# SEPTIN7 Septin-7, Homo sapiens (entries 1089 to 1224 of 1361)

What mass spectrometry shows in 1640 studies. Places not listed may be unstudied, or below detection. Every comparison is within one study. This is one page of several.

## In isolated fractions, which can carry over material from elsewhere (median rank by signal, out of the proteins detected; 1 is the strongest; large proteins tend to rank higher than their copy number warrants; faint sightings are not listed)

umbilical vein endothelial cells, mitochondria [no. 680 of 2900 (1 study)]
A549 cells, early endosomes (Homo sapiens with Influenza A virus) [no. 1100 of 7400 (1 study)]
Ewing sarcoma xenograft tumors, plasma membrane (Homo sapiens with Mus musculus) [no. 550 of 1800 (1 study)]
stem cells from human exfoliated deciduous teeth, culture medium [no. 600 of 2100 (1 study)]
HEK293 cells, culture medium [no. 660 of 2500 (1 study)]
KM12L4a cells, culture medium [no. 690 of 2700 (1 study)]
Caco-2 cells, membranes [no. 700 of 2600 (1 study)]
MRC-5 cells, membranes [no. 720 of 2800 (1 study)]
HEK293 cells, mitochondria [no. 800 of 3400 (5 studies, 280 to 1200)]
16HBE14o- cells, microvesicles [no. 850 of 3800 (1 study)]
bronchial epithelial cells, mucus [no. 900 of 4000 (1 study)]
HEK293T cells, lysosomes [no. 750 of 2700 (1 study)]
HEK293T cells, FUS droplets [no. 700 of 2400 (1 study)]
16HBE14o- cells, microvesicles (Homo sapiens with Mycobacteroides abscessus) [no. 980 of 4500 (1 study)]
HEK293T cells, REEP5-positive ER membrane vesicles [no. 890 of 3700 (1 study)]
nasal epithelial cells, mucus [no. 940 of 4000 (1 study)]
HEK293T cells, mitochondria [no. 790 of 2800 (1 study)]
U2OS cells, mitochondrial membranes [no. 950 of 3600 (1 study)]
MDA-MB-231 cells, culture medium [no. 880 of 3000 (1 study)]
PC-3 cells, membranes [no. 1100 of 4600 (1 study)]
RPE1 cells, chromatin [no. 1100 of 4600 (1 study)]
SW480 cells, culture medium [no. 1200 of 5100 (1 study)]
K562 cells, lysosomes [no. 1100 of 3700 (1 study)]
A549 cells, late endosomes (Homo sapiens with Influenza A virus) [no. 1600 of 7200 (1 study)]
LAPC-4 cells, extracellular vesicles [no. 1400 of 5600 (1 study)]
HEK293T cells, microsomes [no. 1600 of 6400 (1 study)]
metastatic melanoma tissue, extracellular vesicles [no. 1700 of 6000 (1 study)]

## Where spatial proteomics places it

plasma membrane (UniProt gives cytoplasm and chromosome) [MRC-5 cells, fibroblasts, HFFF2 cells, U2OS cells]

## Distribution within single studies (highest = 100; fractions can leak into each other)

autonomic ganglia cancer cell lines 100, kidney cancer cell lines 57, haematopoietic and lymphoid cancer cell lines 52, skin cancer cell lines 51, down to endometrium cancer cell lines 33
fractions of HEK293 cells: plasma membrane 100, crude membranes 43, whole 19, cytosol 5
cortical neurons 100, neural progenitor cells 90, induced pluripotent stem cells 48
hepatic stellate cells 100, liver sinusoidal endothelial cells 59, Kupffer cells 40, hepatocytes 20
foreskin fibroblasts 100, embryoid bodies 73, induced pluripotent stem cells 51
KOPN-8 cells cell surface 100, REH cells cell surface 95, TOM-1 cells cell surface 76, SUP-B15 cells cell surface 75, down to SEM cells cell surface 35
KG-1a cells 100, KG-1 cells 87, ME-1 cells 85, SET-2 cells 67, down to OCI-AML3 cells 33
PEER cells 100, P12-ICHIKAWA cells 97, MOLT-3 cells 88, COG-LL-394h cells 83, down to SEM cells 24
foreskin fibroblasts 100, 2102Ep cells 47, embryonic stem cells 40
iPSC-derived endothelial cells 100, HUVEC 73, induced pluripotent stem cells 39
SK-N-AS cells 100, Jurkat cells 72, CAL-33 cells 54, HEK293T cells 36
U2OS cells 100, RPE1 cells 81, HCT116 cells 47, HEK293T cells 39
SNU-387 cells 100, SNU-182 cells 100, Hep3B cells 59, PH5CH hepatocytes 55, down to HuH-1 cells 27
Panc 10.05 cells 100, PANC-1 cells 83, AsPC-1 cells 82, HPAC cells 78, down to MIA PaCa-2 cells 52
SNU-182 cells 100, SNU-387 cells 99, PH5CH-LTm cells 65, Hep3B cells 60, down to HuH-1 cells 27
GIN31 cells 100, GIN8 cells 51, GIN28 cells 37, astrocytes 25
pancreatic stellate cells 100, PANC-1 and stellate cell co-culture 46, PANC-1 cells 37
CaOV3 cells 100, JHOC-5 cells 82, KURAMOCHI cells 76, IGROV1 cells 71, down to OVSAHO cells 43
bone marrow reticulocytes 100, reticulocytes 71
fractions of neural stem cells: cytosol 100, whole 87, nucleus 41
fractions of HEK293T cells: whole 100, microsomes 70, SEC61b-positive ER membrane vesicles 42
fractions of MDA-MB-231 cells: large extracellular vesicles 100, small extracellular vesicles 52, motile vesicles 46, blebbisomes 31

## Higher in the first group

blood plasma fractions of elderly patients after depletion of abundant proteins; activated platelet-rich plasma vs platelet-poor plasma: 3.4× (n=32)
human Calu-3 cells; SARS-CoV-2 infection (24 h) vs mock: 1.5× (n=3)
human cerebral organoids derived from stem cells; day 25 vs day 0 of differentiation: 1.4× (n=4)
human cerebral organoids derived from stem cells; day 43 vs day 0 of differentiation: 1.8× (n=4)
human cerebral organoids derived from stem cells; day 70 vs day 0 of differentiation: 2.2× (n=4)
human cerebral organoids derived from stem cells; day 120 vs day 0 of differentiation: 2.4× (n=4)
10-week cortical organoids differentiated from human induced pluripotent stem cells vs human induced pluripotent stem cells (UCLiOO017-A-1 line); cortical organoids (IDMA medium) vs undifferentiated iPSCs: 2.3× (n=3)
10-week cortical organoids differentiated from human induced pluripotent stem cells vs human induced pluripotent stem cells (UCLiOO017-A-1 line); cortical organoids (BrainPhys medium) vs undifferentiated iPSCs: 2.6× (n=3)
human neocortex-derived neuroepithelial stem cell cultures; 120 days of differentiation vs undifferentiated stem cells: 1.7× (n=2)
embryoid bodies differentiated from human hi12 iPSCs vs human hi12 induced pluripotent stem cells; embryoid bodies vs iPSCs: 1.4× (n=3)
embryoid bodies differentiated from human HS980 embryonic stem cells vs human HS980 embryonic stem cells; embryoid body differentiation vs undifferentiated stem cells: 1.4× (n=3)
patient-derived GNS166 glioma stem cells cultured as adherent neural stem cell cultures; 5 µM FRB44 vs untreated: 1.8× (n=4)
urea-soluble insoluble fraction of human HEK293 cells transfected with huntingtin exon 1 constructs; Httex1 72Q vs Httex1 16Q: 47× (n=3)
urea-soluble insoluble fraction of human HEK293 cells transfected with huntingtin exon 1 constructs; Httex1 72Q-GFP vs GFP alone: 11× (n=3)
human HEK293 cells; MRPS27 knockout vs wild type: 1.5× (n=4)
human HEK293 cells; MRPS31 knockout vs wild type: 1.6× (n=4)
mitochondria isolated from human HEK293 cells; GTPBP8 knockout vs wild type: 1.6× (n=3)
human induced pluripotent stem cells undergoing hepatogenic differentiation; day 20 of HC3X differentiation vs day 0 undifferentiated: 4.3× (n=4)
human HFFF-TERT fibroblasts, cell-surface glycoprotein enrichment; vaccinia virus infection (18 h) vs mock: 1.7× (n=2)
induced hepatocytes differentiated from human iPSCs in culture vs human induced pluripotent stem cells; induced hepatocytes vs iPSCs, both control: 2.3× (n=5)
human hiPSC-derived Ngn2-induced neurons vs human hiPSCs; Ngn2-induced neurons (18 days) vs hiPSCs: 3.3× (n=2)
human iPSC-derived NGN2-induced glutamatergic neurons; differentiation time point 10 vs time point 1: 2× (n=2)
H9 human embryonic stem cells differentiating into induced neurons by NGN2 induction; day 6 vs day 0 of neuronal differentiation: 1.4× (n=2)
H9 human embryonic stem cells differentiating into induced neurons by NGN2 induction; day 8 vs day 0 of neuronal differentiation: 1.4× (n=2)
H9 human embryonic stem cells differentiating into induced neurons by NGN2 induction; day 10 vs day 0 of neuronal differentiation: 1.7× (n=2)
H9 human embryonic stem cells differentiating into induced neurons by NGN2 induction; day 12 vs day 0 of neuronal differentiation: 1.7× (n=2)
human iPSC-derived NGN2-induced glial-free excitatory neurons (igNeurons) differentiated from iPSCs; 9 days of differentiation vs undifferentiated iPSCs: 2.2× (n=3)
human iPSC-derived NGN2-induced glial-free excitatory neurons (igNeurons) differentiated from iPSCs; day 40 neurons vs undifferentiated iPSCs: 2.7× (n=3)
human iPSC-derived cells carrying doxycycline-inducible NGN2, cultured feeder-free; day 7 of neuronal induction vs undifferentiated iPSCs: 1.7× (n=3)
human iPSC-derived cells carrying doxycycline-inducible NGN2, cultured feeder-free; day 14 of neuronal induction vs undifferentiated iPSCs: 1.8× (n=3)
human iPSC-derived cardiomyocytes; day 60 vs day 5 of maturation, cTnC D65A mutant: 2.5× (n=3)
human iPSC-derived endothelial cells vs human induced pluripotent stem cells; iPSC-derived endothelial cells (day 21) vs undifferentiated iPSCs: 2.6× (n=3)
human induced pluripotent stem cells differentiated into keratinocytes in culture; day 17 of differentiation vs day 0: 1.7× (n=5)
human KOLF2.1J iPSCs differentiated into neurons in culture; day 7 of neuronal differentiation vs undifferentiated iPSCs: 1.8× (n=5)
human KOLF2.1J iPSCs differentiated into neurons in culture; day 10 of neuronal differentiation vs undifferentiated iPSCs: 2.2× (n=5)
human KOLF2.1J iPSCs differentiated into neurons in culture; day 14 of neuronal differentiation vs undifferentiated iPSCs: 2.5× (n=5)
human KOLF2.1J iPSCs differentiated into neurons in culture; day 21 of neuronal differentiation vs undifferentiated iPSCs: 2.5× (n=5)
human KOLF2.1J iPSCs differentiated into neurons in culture; day 28 of neuronal differentiation vs undifferentiated iPSCs: 2.8× (n=5)
human NGN3-inducible iPSC-derived neurons (NGN3m line) differentiated in culture; day 1 vs day 0 of doxycycline-induced NGN3 differentiation: 1.5× (n=3)
human NGN3-inducible iPSC-derived neurons (NGN3m line) differentiated in culture; day 3 vs day 0 of doxycycline-induced NGN3 differentiation: 1.9× (n=3)
human NGN3-inducible iPSC-derived neurons (NGN3m line) differentiated in culture; day 5 vs day 0 of doxycycline-induced NGN3 differentiation: 1.6× (n=3)
human Ff-I01 iPSCs differentiated into hepatocyte-like cells in 2D culture; day 11 of differentiation vs day 0 iPSCs: 1.5× (n=3)
human Ff-I01 iPSCs differentiated into hepatocyte-like cells in 2D culture; day 13 of differentiation vs day 0 iPSCs: 1.5× (n=3)
human Ff-I01 iPSCs differentiated into hepatocyte-like cells in 2D culture; day 17 of differentiation vs day 0 iPSCs: 2.5× (n=2)
human Ff-I01 iPSCs differentiated into hepatocyte-like cells in 2D culture; day 21 of differentiation vs day 0 iPSCs: 2.5× (n=3)
human jejunal enteroids derived from adult stem cells; apical-out suspension culture vs Matrigel culture, both in differentiation medium for 6 days: 1.6× (n=4)
formalin-fixed paraffin-embedded kidney transplant biopsies from patients; polyomavirus BK nephropathy vs stable graft function control: 2.8× (n=5, technical repeats)
formalin-fixed paraffin-embedded liver tissue from patients with hepatocellular carcinoma; lymphocyte-rich hepatocellular carcinoma vs adjacent normal tissue: 1.6× (n=13)
RIPA-soluble protein fraction of human liver tissue; severe alcohol-related hepatitis vs healthy liver: 2.4× (n=11)
RIPA-soluble protein fraction of human liver tissue; alcohol-related cirrhosis vs healthy liver: 2.2× (n=11)
human LUHMES cells differentiated towards neurons in culture; day 15 of differentiation vs day 0, wild type: 2.3× (n=3)
primary human myotubes differentiated in culture from skeletal muscle myoblasts in serum-free medium; day 10 vs day 1 of differentiation, without IGF1: 1.9× (n=4)
neural progenitor cells differentiated from human induced pluripotent stem cells vs human induced pluripotent stem cells; neural progenitor cells vs pluripotent stem cells: 1.8× (n=6)
iPSC-derived neural stem cells from human donors; 3D neurosphere culture vs 2D monolayer culture: 1.4× (n=5)
formalin-fixed paraffin-embedded pancreas tissue from people; pancreatic ductal adenocarcinoma vs normal: 1.9× (n=9)
human PC3 prostate cancer cells vs human RWPE-1 benign prostate epithelial cells; PC3 prostate cancer cells vs benign RWPE-1 cells, both in MEM: 1.6× (n=3)
human RD embryonal rhabdomyosarcoma cells; STAU1 knockdown vs control: 1.5× (n=3)
human ReNcell neural stem cells differentiated into neurons; day 8 vs day 0 of neuronal induction, 2D culture: 2× (n=2)
human ReNcell neural stem cells differentiated into neurons; day 18 vs day 0 of neuronal induction, 2D culture: 2.3× (n=2)

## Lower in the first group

adrenal gland tissue from children; adrenocortical tumour vs normal adrenal tissue: 1.7× (n=32)
large extracellular vesicles isolated from blood plasma of healthy adults; 7 days storage vs immediate processing, citrate tube: 2.6× (n=3)
human bone marrow-derived mesenchymal stromal cells expanded in culture; adipogenic differentiation (14 days) vs undifferentiated: 2.1× (n=5)
brain microvessels isolated from post-mortem human cortex; development group (neonates and infants) vs children and adults: 1.8× (n=10)
extracellular vesicles isolated from the interstitium of human colon tissue; colon tumour vs non-tumour mucosa: 1.7× (n=10)
cultured human cells; FBL knockdown vs scrambled control, 96 h: 1.4× (n=3)
adipocytes differentiated in culture from stromal vascular fraction cells of human subcutaneous adipose tissue; rosiglitazone vs solvent control: 1.8× (n=7)
culture medium of human HaCaT keratinocytes; V8 protease (24 h) vs vehicle control: 1.8× (n=5)
lysosomes purified from human HEK293T cells; LYSET knockout vs wild type: 1.5× (n=3)
differentiated human HepaRG cells; 5 µM chlordecone vs DMSO vehicle (24 h): 2.7× (n=3)
differentiated human HepaRG cells; chlordecone vs none, both with 10 nM bafilomycin A1 (24 h): 2.3× (n=3)
differentiated human HepaRG cells; 5 µM chlordecone vs DMSO (24 h): 1.9× (n=3)
differentiated human HepaRG cells; 5 µM chlordecone vs DMSO (48 h): 3.9× (n=3)
human HepG2 cells; PRMT6 knockout vs none, both in JMJD5 knockout cells: 1.5× (n=3)
human HFF-1 foreskin fibroblasts; HCMV infection (72 h) vs mock, in wild-type cells: 1.9× (n=4)
human HFF-1 foreskin fibroblasts; HCMV infection (72 h) vs mock, in ZAP knockout cells: 1.7× (n=4)
human HMC3 microglial cells; Torin2 (24 h) vs DMSO: 1.8× (n=3)
human induced pluripotent stem cells 201B7 vs human dermal fibroblasts HDF1388 in culture; iPSC 201B7 vs parental dermal fibroblasts: 77× (n=3)
decellularized extracellular matrix deposited by iPSC-derived cardiac fibroblasts; pro-fibrotic conditions (no bFGF, higher seeding density) vs control (bFGF): 2.5× (n=3)
lysosomes isolated by Lyso-IP from human K562 CRISPRi cells (total lysosomal extract); ATP6V1E1 knockdown vs non-targeting control: 2.1× (n=3)
human K562 chronic myeloid leukemia cells and their imatinib-resistant derivative ImR; imatinib-resistant ImR vs parental K562, both drug-free: 1.6× (n=4)
fresh-frozen tumour tissue from patients with liver or bile duct cancers; hepatocellular carcinoma vs intrahepatic cholangiocarcinoma on normal liver: 1.9× (n=6)
membrane proteins from human lung adenocarcinoma cell lines; CL1-5 cell line vs CL1-0 cell line: 1.7× (n=3)
mitochondria isolated from human MCF-7 cells; ruxolitinib vs untreated, both in hypoxia (1% O2): 1.5×
WHO grade I meningioma tumour tissue from patients; formalin-fixed paraffin-embedded vs fresh frozen preservation: 2× (n=8)
extracellular vesicles secreted by human MOLM-14 acute myeloid leukemia cells; 100 nM crenolanib vs DMSO control: 1.6× (n=3)
extracellular vesicles secreted by human MOLM-14 acute myeloid leukemia cells; 10 nM crenolanib plus 50 nM HPI-1 vs DMSO control: 1.4× (n=3)